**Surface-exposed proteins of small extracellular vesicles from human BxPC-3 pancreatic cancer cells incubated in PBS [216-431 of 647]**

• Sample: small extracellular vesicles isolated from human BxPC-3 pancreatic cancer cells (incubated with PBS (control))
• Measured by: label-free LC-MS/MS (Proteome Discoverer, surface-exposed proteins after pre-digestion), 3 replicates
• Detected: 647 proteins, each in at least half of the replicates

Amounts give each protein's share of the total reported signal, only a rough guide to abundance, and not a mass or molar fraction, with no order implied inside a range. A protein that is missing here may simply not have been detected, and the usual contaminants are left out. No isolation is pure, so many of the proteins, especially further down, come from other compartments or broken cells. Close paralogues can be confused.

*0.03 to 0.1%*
• ACLY
• ACTR2
• ACTR3
• ADAM10
• ANO1
• COL12A1
• COPA
• CPNE1
• CTSH
• DSG3
• EHD2
• EIF2S1
• EIF3A
• EIF3C
• EIF3L
• EIF4A1
• EPCAM
• F11R
• FGFBP1
• FMNL2
• GIPC1
• HNRNPC
• HNRNPU
• HS3ST1
• ICAM1
• IGSF3
• ITGA5
• KIF5B
• KRT18
• LDLR
• LRRC8A
• MARS1
• MDH2
• MYO1C
• NCL
• NPM1
• PA2G4
• PHGDH
• PLOD1
• PRDX2
• PRMT5
• PSMC2
• PSMD1
• PSMD13
• PYGB
• RAB21
• RAB5C
• RCC1
• RPL6
• RPL7
• RPLP0
• S100A16
• SCARB2
• SEPTIN2
• SF3B1
• SLC38A5
• SNRNP200
• SRSF3
• TES
• UBE2V1

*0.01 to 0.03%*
• ABCC1
• ACO1
• ACTN4
• AHNAK
• AKR1B1
• ANXA8
• ARF4
• ARHGDIA
• ARPC4
• ATIC
• ATP1B3
• BLMH
• BRK1
• BROX
• BUB3
• CAD
• CAPN1
• CAVIN1
• CBX3
• CD276
• CD47
• CD99
• CDCP1
• CDH1
• CDH3
• CHMP1A
• CHMP2B
• CLIC4
• COPB2
• COPG1
• CORO1A
• COTL1
• CRABP2
• CST3
• CXADR
• DNM2
• DYNC1LI1
• ECE1
• EEF1B2
• EIF4H
• EIF6
• EPB41L2
• EPHB4
• EPS8L2
• FAM3C
• FARSB
• FKBP1A
• FKBP4
• FLOT2
• FTH1
• GDI2
• GFUS
• GNAQ
• GNAS
• GPRC5C
• GSDMA
• H1-10
• HEXB
• HGS
• HLA-B
• HNRNPD
• HNRNPL
• HNRNPUL2
• HSPA4
• HSPA9
• HYOU1
• IFI16
• IFNGR1
• JAK1
• KARS1
• KCNN4
• KRT8
• LAMA3
• LAMA5
• LAMC2
• LCP1
• LGALS1
• LYPLA1
• MUC4
• MYL6
• NARS1
• NDRG1
• NPEPPS
• NT5E
• OLA1
• P0DOX2 – Immunoglobulin alpha-2 heavy chain
• P4HB
• PACSIN2
• PACSIN3
• PARP4
• PCDH1
• PDIA4
• PFKP
• PFN1
• PGAM1
• PGM1
• PKP1
• PKP3
• PLOD3
• PPP2R1A
• PRDX6
• PRKAR1A
• PSMA7
• PSMD12
• PSMD2
• PSMD7
• PYGL
• RAB13
• RAB3D
• RAB6A
• RHOG
• RNH1
• RPL13
• RPL13A
• RPL18A
• RPL28
• RPL5
• RPS3A
• RRAS
• RRAS2
• RUVBL2
• SDC1
• SEPTIN7
• SEPTIN9
• SERPINB5
• SLC12A2
• SLC16A3
• SLK
• SMC3
• SORD
• SPTLC1
• SRSF4
• ST13
• ST14
• STMN2
• STX4
• SYNGR2
• TALDO1
• TINAGL1
• TJP1
• TMEM59
• TNFRSF21
• TRIM28
• TWF1
• UBA1
• UGDH
• USP14
• VAMP3
• VAMP8
• VCL
• VPS35
• VPS37B
• VTA1
• XRCC6
• YWHAQ
• ZDHHC5